## Isocitrate dehydrogenase (Idh3b) in Cricetulus griseus

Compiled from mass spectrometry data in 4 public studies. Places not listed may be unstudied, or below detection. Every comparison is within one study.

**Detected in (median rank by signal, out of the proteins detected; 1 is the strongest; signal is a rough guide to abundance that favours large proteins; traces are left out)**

* CHO-K1GS cells | no. 450 of 4700 (1 study)
* CHO-K1 cells | no. 790 of 4400 (3 studies, 700 to 1100)
* CHO cells | no. 740 of 1200 (1 study)